**Sh3kbp1 (SH3 domain-containing kinase-binding protein 1) in Rattus norvegicus**

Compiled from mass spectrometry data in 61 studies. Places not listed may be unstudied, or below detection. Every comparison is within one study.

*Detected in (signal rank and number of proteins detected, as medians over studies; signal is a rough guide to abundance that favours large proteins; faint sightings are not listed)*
• spermatids  no. 630 of 4200 (1 study)
• visual cortex  no. 490 of 1900 (1 study)
• spermatocytes  no. 780 of 4300 (1 study)
• lateral septum  no. 740 of 3800 (1 study)
• heart  no. 670 of 3100 (12 studies, middle half 490 to 1000)
• right ventricle  no. 740 of 3200 (2 studies, 320 to 1200)
• heart left ventricle  no. 870 of 3300 (3 studies, 830 to 1400)
• left ventricle  no. 1100 of 5400 (1 study)
• neurointermediate lobe of pituitary  no. 1300 of 7400 (2 studies, 1000 to 1700)
• spinal cord  no. 1300 of 5500 (4 studies, 1100 to 1800)
• NR8383 cells  no. 1400 of 6000 (1 study)
• INS-1E cells  no. 1900 of 10000 (1 study)
• spleen  no. 980 of 2600 (1 study)
• medial amygdala  no. 1300 of 4500 (1 study)
• thymus  no. 1300 of 3800 (1 study)
• INS-1 cells  no. 1500 of 5000 (1 study)
• heart ventricle  no. 1000 of 2100 (1 study)
• muscle  no. 840 of 1400 (1 study)
• left atrium  no. 1700 of 5600 (1 study)
• right atrium  no. 1700 of 5700 (1 study)
• nucleus accumbens  no. 1800 of 5900 (2 studies, 1300 to 2300)
• trigeminal ganglion  no. 1600 of 4800 (1 study)
• frontal cortex  no. 1800 of 5800 (2 studies, 1400 to 2200)
• skeletal muscle  no. 1400 of 3400 (1 study)
• primitive heart tube  no. 2300 of 7100 (1 study)
• INS-1 832/13 cells  no. 1500 of 3200 (1 study)
• hippocampus  no. 1800 of 4600 (8 studies, middle half 1700 to 2000)
• testis  no. 1500 of 3000 (4 studies, 1200 to 2000)
• cerebellar white matter  no. 2200 of 4900 (1 study)
• neocortex  no. 1800 of 3300 (1 study)
• cortical neurons  no. 2300 of 4700 (1 study)
• brain  no. 2000 of 3200 (5 studies, 1700 to 2600)
• cardiomyocytes  no. 2800 of 5500 (1 study)
• prostate  no. 2400 of 3900 (1 study)
• medial prefrontal cortex  no. 2700 of 4500 (1 study)
• Sertoli cells  no. 2700 of 4400 (1 study)
• lung  no. 3000 of 5100 (3 studies, 1800 to 5300)
• kidney  no. 3800 of 7600 (2 studies, 2900 to 4700)
• heart primordium  no. 3700 of 7200 (1 study)
• glomerulus  no. 3600 of 6200 (1 study)
• cerebellum molecular layer  no. 3500 of 5100 (1 study)
• bone marrow mesenchymal stromal cells  no. 4900 of 7300 (1 study)

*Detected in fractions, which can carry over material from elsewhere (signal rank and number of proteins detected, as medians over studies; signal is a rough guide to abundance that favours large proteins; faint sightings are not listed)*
• INS-1E cells, cytoplasm  no. 900 of 6800 (1 study)
• frontal cortex, synaptosomes  no. 1100 of 6700 (1 study)
• INS-1E cells, nucleus  no. 2400 of 9300 (1 study)

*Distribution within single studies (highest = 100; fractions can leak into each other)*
• left ventricle 100, right ventricle 91, left atrium 43, right atrium 39
• heart 100, skeletal muscle 24, spleen 24, testis 20, down to kidney 2
• skeletal muscle 100, testis 72, lung 34, kidney 17
• tumor cell spheroids 100, angiotumoroids 84, microvascular fragment spheroids 47
• fractions of INS-1E cells: cytoplasm 100, whole 32, nucleus 27, membranes 10

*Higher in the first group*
• angiotumoroids of primary rat breast tumor cells co-cultured with adipose-derived microvascular fragments in low-attachment culture vs spheroids of rat adipose-derived microvascular fragments grown in low-attachment culture; angiotumoroid (tumor cells plus microvascular fragments) vs microvascular fragment spheroid: 1.8× (n=4)

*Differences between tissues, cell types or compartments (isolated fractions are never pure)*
• femoral bone tissue of rats; defect callus with scaffold vs contralateral bone, diabetic rats, 21 days: 1.5× higher (n=4)
• Rattus norvegicus INS-1E cells; cytoplasm vs total lysate: 2.5× higher (n=3)
• Rattus norvegicus INS-1E cells; membrane fraction vs total lysate: 3.7× lower (n=3)
• heart tissue of rats; left atrium vs left ventricle: 2.3× lower (n=3)
• heart tissue of rats; right atrium vs right ventricle: 2.2× lower (n=3)
• Rattus norvegicus; skeletal muscle vs heart: 3.4× lower (n=8, technical repeats)
• Rattus norvegicus; leg muscle vs kidney: 6.2× higher (n=4)
• Rattus norvegicus; testis vs liver, both fresh frozen: quantified only in testis frozen (n=4)
• Rattus norvegicus; testis vs kidney: 4.3× higher (n=4)